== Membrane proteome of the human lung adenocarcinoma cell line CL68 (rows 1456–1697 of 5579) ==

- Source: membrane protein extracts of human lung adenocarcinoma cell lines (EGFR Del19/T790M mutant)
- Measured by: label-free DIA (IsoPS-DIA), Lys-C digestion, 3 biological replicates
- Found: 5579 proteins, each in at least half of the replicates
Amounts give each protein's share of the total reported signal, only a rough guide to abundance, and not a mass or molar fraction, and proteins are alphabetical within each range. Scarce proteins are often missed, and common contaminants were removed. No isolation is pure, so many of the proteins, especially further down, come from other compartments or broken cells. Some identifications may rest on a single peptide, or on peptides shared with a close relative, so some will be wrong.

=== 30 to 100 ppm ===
- ABCB10 [Q9NRK6] [annotated in: mitochondrion]
- ABCD3 [P28288] [annotated in: peroxisome]
- ABCF1 [Q8NE71] [annotated in: cytoplasm and nucleus]
- ABO [P16442] [annotated in: Golgi and secreted]
- ACADSB [P45954] [annotated in: mitochondrion]
- ACSL4 [O60488] [annotated in: mitochondrion and peroxisome]
- ADGRE5 [P48960] [annotated in: cell membrane and secreted]
- ALG1 [Q9BT22] [annotated in: endoplasmic reticulum]
- ALG6 [Q9Y672] [annotated in: endoplasmic reticulum]
- ALG9 [Q9H6U8] [annotated in: endoplasmic reticulum]
- AP2A1 [O95782] [annotated in: cell membrane and membrane]
- ARFGAP2 [Q8N6H7] [annotated in: cytoplasm and Golgi]
- ARHGDIA [P52565] [annotated in: cytoplasm]
- ARPC3 [O15145] [annotated in: cytoplasm and cytoskeleton]
- ATIC [P31939] [annotated in: cytoplasm and cytosol]
- ATP12A [P54707] [annotated in: apical cell membrane]
- ATP2C2 [O75185] [annotated in: Golgi and cell membrane]
- ATP6V1E1 [P36543] [annotated in: apical cell membrane and cytoplasmic vesicle]
- ATP7A [Q04656] [annotated in: Golgi and cell membrane]
- B2M [P61769] [annotated in: secreted and cell surface]
- B3GALT6 [Q96L58] [annotated in: Golgi]
- B4GALT7 [Q9UBV7] [annotated in: Golgi]
- BACE2 [Q9Y5Z0] [annotated in: cell membrane and Golgi]
- BCAP29 [Q9UHQ4] [annotated in: endoplasmic reticulum]
- BCLAF1 [Q9NYF8] [annotated in: cytoplasm and nucleus]
- BUB3 [O43684] [annotated in: nucleus and chromosome]
- BZW1 [Q7L1Q6]
- CAV1 [Q03135] [annotated in: Golgi and cell membrane]
- CCDC127 [Q96BQ5]
- CCDC191 [Q8NCU4]
- CCDC22 [O60826] [annotated in: endosome and cytoplasm]
- CCNYL1 [Q8N7R7] [annotated in: cell membrane]
- CD82 [P27701] [annotated in: cell membrane and cytoplasmic vesicle]
- CDH6 [P55285] [annotated in: cell membrane]
- CDKAL1 [Q5VV42] [annotated in: endoplasmic reticulum]
- CHSY1 [Q86X52] [annotated in: Golgi and secreted]
- CLCN5 [P51795] [annotated in: Golgi and endosome membrane]
- CLIC1 [O00299] [annotated in: nucleus and cytoplasm]
- COL18A1 [P39060] [annotated in: secreted and extracellular space]
- COPB1 [P53618] [annotated in: cytoplasm and Golgi]
- COX5A [P20674] [annotated in: mitochondrion]
- CPNE3 [O75131] [annotated in: nucleus and cytoplasm]
- CPT2 [P23786] [annotated in: mitochondrion]
- CSNK1G1 [Q9HCP0] [annotated in: cytoplasm]
- CTSB [P07858] [annotated in: lysosome and melanosome]
- CTSC [P53634] [annotated in: lysosome]
- CUL4B [Q13620] [annotated in: cytoplasm and nucleus]
- DCAKD [Q8WVC6]
- DDB1 [Q16531] [annotated in: cytoplasm and nucleus]
- DDX18 [Q9NVP1] [annotated in: nucleus and nucleolus]
- DLG3 [Q92796]
- DNAJB1 [P25685] [annotated in: cytoplasm and nucleus]
- DNAJC1 [Q96KC8] [annotated in: endoplasmic reticulum and nucleus]
- DNAJC13 [O75165] [annotated in: early endosome and early endosome membrane]
- DPY19L4 [Q7Z388] [annotated in: membrane]
- DRAM2 [Q6UX65] [annotated in: lysosome and photoreceptor inner segment]
- EBNA1BP2 [Q99848] [annotated in: nucleus and nucleolus]
- ECSIT [Q9BQ95] [annotated in: cytoplasm and nucleus]
- EDEM1 [Q92611] [annotated in: endoplasmic reticulum]
- EFTUD2 [Q15029] [annotated in: nucleus]
- EIF3L [Q9Y262] [annotated in: cytoplasm]
- EPHB3 [P54753] [annotated in: cell membrane and cell projection]
- ERGIC2 [Q96RQ1] [annotated in: endoplasmic reticulum and Golgi]
- EXT2 [Q93063] [annotated in: Golgi and endoplasmic reticulum]
- EXTL3 [O43909] [annotated in: endoplasmic reticulum and Golgi]
- FAM234A [Q9H0X4] [annotated in: membrane]
- FARP1 [Q9Y4F1] [annotated in: cell membrane and synapse]
- FKBP10 [Q96AY3] [annotated in: endoplasmic reticulum]
- FZD6 [O60353] [annotated in: membrane and cell membrane]
- G6PD [P11413] [annotated in: cytoplasm and cytosol]
- GABARAPL1 [Q9H0R8] [annotated in: cytoplasmic vesicle and autophagosome]
- GABARAPL2 [P60520] [annotated in: cytoplasmic vesicle and autophagosome]
- GALNT12 [Q8IXK2] [annotated in: Golgi]
- GALNT13 [Q8IUC8] [annotated in: Golgi]
- GBF1 [Q92538] [annotated in: Golgi and endoplasmic reticulum]
- GDPD5 [Q8WTR4] [annotated in: endomembrane system and cytoplasm]
- GHDC [Q8N2G8] [annotated in: endoplasmic reticulum and nucleus]
- GPI [P06744] [annotated in: cytoplasm and secreted]
- GTPBP1 [O00178] [annotated in: cytoplasm]
- GTPBP2 [Q9BX10]
- GUSB [P08236] [annotated in: lysosome]
- H2AZ1 [P0C0S5] [annotated in: nucleus and chromosome]
- HIGD2A [Q9BW72] [annotated in: mitochondrion]
- HMGCS1 [Q01581] [annotated in: cytoplasm]
- HMOX2 [P30519] [annotated in: microsome membrane and endoplasmic reticulum]
- HNRNPUL2 [Q1KMD3] [annotated in: nucleus]
- HSPA13 [P48723] [annotated in: microsome and endoplasmic reticulum]
- IFI16 [Q16666] [annotated in: nucleus and cytoplasm]
- IL1R1 [P14778] [annotated in: membrane and cell membrane]
- IMMP2L [Q96T52] [annotated in: mitochondrion]
- INSR [P06213] [annotated in: cell membrane and late endosome]
- IST1 [P53990] [annotated in: cytoplasmic vesicle and cytoplasm]
- JTB [O76095] [annotated in: membrane and mitochondrion]
- KPNA2 [P52292] [annotated in: cytoplasm and nucleus]
- KRR1 [Q13601] [annotated in: nucleus and nucleolus]
- LAMA5 [O15230] [annotated in: secreted and extracellular space]
- LARS1 [Q9P2J5] [annotated in: cytoplasm]
- LCLAT1 [Q6UWP7] [annotated in: endoplasmic reticulum]
- LEMD2 [Q8NC56] [annotated in: nucleus and cytoplasm]
- LIMA1 [Q9UHB6] [annotated in: cytoplasm and cell junction]
- LPAR1 [Q92633] [annotated in: cell surface and cell membrane]
- LRBA [P50851] [annotated in: cell membrane and endoplasmic reticulum]
- LRCH2 [Q5VUJ6]
- LRIG1 [Q96JA1] [annotated in: cell membrane]
- LRP1 [Q07954] [annotated in: cell membrane and membrane]
- LY6E [Q16553] [annotated in: cell membrane]
- MANEA [Q5SRI9] [annotated in: Golgi]
- MAPRE1 [Q15691] [annotated in: cytoplasm and cytoskeleton]
- MARCKSL1 [P49006] [annotated in: cytoplasm and cytoskeleton]
- MARS1 [P56192] [annotated in: cytoplasm and cytosol]
- MATR3 [P43243] [annotated in: nucleus]
- MCAM [P43121] [annotated in: membrane]
- MCAT [Q8IVS2] [annotated in: mitochondrion]
- MCCC2 [Q9HCC0] [annotated in: mitochondrion]
- MEAK7 [Q6P9B6] [annotated in: membrane and cytoplasm]
- MFAP3L/MFAP3 [O75121] [annotated in: cell membrane and nucleus]
- MFGE8 [Q08431] [annotated in: membrane and secreted]
- MFN1 [Q8IWA4] [annotated in: mitochondrion and cytoplasm]
- MGAT5 [Q09328] [annotated in: Golgi and secreted]
- MRPL14 [Q6P1L8] [annotated in: mitochondrion]
- MRPL16 [Q9NX20] [annotated in: mitochondrion]
- MRPL2 [Q5T653] [annotated in: mitochondrion]
- MRPL21 [Q7Z2W9] [annotated in: mitochondrion]
- MRPL38 [Q96DV4] [annotated in: mitochondrion]
- MRPL4 [Q9BYD3] [annotated in: mitochondrion]
- MRPL9 [Q9BYD2] [annotated in: mitochondrion]
- MRPS15 [P82914] [annotated in: mitochondrion]
- MRPS17 [Q9Y2R5] [annotated in: mitochondrion]
- MT-ND5 [P03915] [annotated in: mitochondrion]
- MTHFD1 [P11586] [annotated in: cytoplasm]
- MTIF2 [P46199] [annotated in: mitochondrion]
- MTUS1 [Q9ULD2] [annotated in: mitochondrion and Golgi]
- MVP [Q14764] [annotated in: cytoplasm and nucleus]
- MYO5A [Q9Y4I1]
- NDUFA8 [P51970] [annotated in: mitochondrion]
- NDUFB1 [O75438] [annotated in: mitochondrion]
- NDUFS2 [O75306] [annotated in: mitochondrion]
- NF2 [P35240] [annotated in: cell projection and filopodium membrane]
- NIBAN1 [Q9BZQ8] [annotated in: cytoplasm and membrane]
- NME1 [P15531] [annotated in: cytoplasm and nucleus]
- NOTCH2 [Q04721] [annotated in: cell membrane and nucleus]
- NSUN2 [Q08J23] [annotated in: nucleus and nucleolus]
- PA2G4 [Q9UQ80] [annotated in: cytoplasm and nucleus]
- PACSIN2 [Q9UNF0] [annotated in: cytoplasm and cytoskeleton]
- PAFAH2 [Q99487] [annotated in: cytoplasm and membrane]
- PARP14 [Q460N5] [annotated in: nucleus and cytoplasm]
- PCDHGB5 [Q9Y5G0] [annotated in: cell membrane]
- PDS5A [Q29RF7] [annotated in: nucleus]
- PFKP [Q01813] [annotated in: cytoplasm]
- PGAP2 [Q9UHJ9] [annotated in: Golgi]
- PLEKHH3 [Q7Z736]
- PLOD1 [Q02809] [annotated in: rough endoplasmic reticulum membrane]
- PLXNA2 [O75051] [annotated in: cell membrane]
- PPA2 [Q9H2U2] [annotated in: mitochondrion]
- PPIF [P30405] [annotated in: mitochondrion]
- PRC1 [O43663] [annotated in: nucleus and cytoplasm]
- PRKAG1 [P54619]
- PRKAR1A [P10644] [annotated in: cell membrane]
- PRPF19 [Q9UMS4] [annotated in: nucleus and nucleoplasm]
- PSMA5 [P28066] [annotated in: cytoplasm and nucleus]
- PTBP1 [P26599] [annotated in: nucleus]
- PTCD3 [Q96EY7] [annotated in: mitochondrion]
- PYGB [P11216]
- QSOX1 [O00391] [annotated in: Golgi and secreted]
- RAB23 [Q9ULC3] [annotated in: cell membrane and cytoplasm]
- RAB2B [Q8WUD1] [annotated in: cell membrane and endoplasmic reticulum]
- RAD50 [Q92878] [annotated in: nucleus and chromosome]
- RAET1L/ULBP2 [Q5VY80] [annotated in: cell membrane and endoplasmic reticulum]
- RAI14 [Q9P0K7] [annotated in: cytoplasm and cytoskeleton]
- RANGAP1 [P46060] [annotated in: cytoplasm and nucleus]
- RCC1L [Q96I51] [annotated in: mitochondrion]
- REEP4 [Q9H6H4] [annotated in: endoplasmic reticulum]
- RFC4 [P35249] [annotated in: nucleus]
- RFT1 [Q96AA3] [annotated in: endoplasmic reticulum]
- RHOBTB3 [O94955] [annotated in: Golgi]
- RHOF [Q9HBH0] [annotated in: cell membrane and cytoplasm]
- RPL7L1 [Q6DKI1]
- RRAGC [Q9HB90] [annotated in: cytoplasm and nucleus]
- RTCB [Q9Y3I0] [annotated in: nucleus and cytoplasm]
- RUVBL1 [Q9Y265] [annotated in: nucleus and nucleoplasm]
- S100A11 [P31949] [annotated in: cytoplasm and nucleus]
- S100A6 [P06703] [annotated in: nucleus and cytoplasm]
- SAMD8 [Q96LT4] [annotated in: endoplasmic reticulum]
- SCP2 [P22307] [annotated in: peroxisome and cytoplasm]
- SCYL1 [Q96KG9] [annotated in: cytoplasm and cytoskeleton]
- SDHD [O14521] [annotated in: mitochondrion]
- SERINC3 [Q13530] [annotated in: cell membrane and Golgi]
- SFPQ [P23246] [annotated in: nucleus and cytoplasm]
- SFXN2 [Q96NB2] [annotated in: mitochondrion]
- SGMS1 [Q86VZ5] [annotated in: Golgi]
- SGPP1 [Q9BX95] [annotated in: endoplasmic reticulum and cell membrane]
- SIGIRR [Q6IA17] [annotated in: membrane]
- SLC1A1 [P43005] [annotated in: cell membrane and apical cell membrane]
- SLC1A4 [P43007] [annotated in: membrane and melanosome]
- SLC25A16 [P16260] [annotated in: mitochondrion]
- SLC25A29 [Q8N8R3] [annotated in: mitochondrion]
- SLC30A6 [Q6NXT4] [annotated in: Golgi]
- SLC35E1 [Q96K37] [annotated in: membrane]
- SLC35E2B [P0CK96] [annotated in: membrane]
- SLC37A3 [Q8NCC5] [annotated in: endoplasmic reticulum and lysosome]
- SLC44A2 [Q8IWA5] [annotated in: cell membrane and mitochondrion]
- SLC4A4 [Q9Y6R1] [annotated in: basolateral cell membrane and cell membrane]
- SLCO5A1 [Q9H2Y9] [annotated in: cell membrane]
- SMIM8 [Q96KF7] [annotated in: membrane]
- SNX12 [Q9UMY4] [annotated in: membrane]
- SPRY1 [O43609] [annotated in: cytoplasm and membrane]
- SRP54 [P61011] [annotated in: nucleus and cytoplasm]
- SRSF2 [Q01130] [annotated in: nucleus and nucleoplasm]
- STAT1 [P42224] [annotated in: cytoplasm and nucleus]
- STAT3 [P40763] [annotated in: cytoplasm and nucleus]
- STK16 [O75716] [annotated in: cytoplasm and perinuclear region]
- SUN2 [Q9UH99] [annotated in: nucleus and endosome membrane]
- TAPT1 [Q6NXT6] [annotated in: cytoplasm and cytoskeleton]
- TARDBP [Q13148] [annotated in: nucleus and cytoplasm]
- TASOR [Q9UK61] [annotated in: nucleus and chromosome]
- TAX1BP1 [Q86VP1] [annotated in: cytoplasm and mitochondrion]
- TIMM50 [Q3ZCQ8] [annotated in: mitochondrion and nucleus]
- TLN1 [Q9Y490] [annotated in: cell projection and ruffle membrane]
- TLR2 [O60603] [annotated in: membrane and cytoplasmic vesicle]
- TMEM115 [Q12893] [annotated in: Golgi]
- TMEM131 [Q92545] [annotated in: membrane]
- TMEM168 [Q9H0V1] [annotated in: nucleus]
- TMEM184A [Q6ZMB5] [annotated in: cell membrane and cytoplasm]
- TMEM51 [Q9NW97] [annotated in: membrane]
- TMEM67 [Q5HYA8] [annotated in: cell membrane and endoplasmic reticulum]
- TPI1 [P60174] [annotated in: cytoplasm]
- TPST1 [O60507] [annotated in: Golgi]
- TRAM1 [Q15629] [annotated in: endoplasmic reticulum]
- TRIM25 [Q14258] [annotated in: cytoplasm and stress granule]
- TSFM [P43897] [annotated in: mitochondrion]
- TTYH3 [Q9C0H2] [annotated in: cell membrane]
- U2SURP [O15042] [annotated in: nucleus]
- UGCG [Q16739] [annotated in: Golgi]
- USP9X [Q93008] [annotated in: cytoplasm and cytosol]
- VANGL1 [Q8TAA9] [annotated in: cell membrane]
- VPS13A [Q96RL7] [annotated in: mitochondrion and endoplasmic reticulum]
- VPS4B [O75351] [annotated in: late endosome membrane]
- VTA1 [Q9NP79] [annotated in: cytoplasm and endosome membrane]
- XPNPEP3 [Q9NQH7] [annotated in: mitochondrion and cytoplasm]
- XPR1 [Q9UBH6] [annotated in: cell membrane]
- YIF1A [O95070] [annotated in: endoplasmic reticulum and Golgi]
- YWHAE [P62258] [annotated in: nucleus and cytoplasm]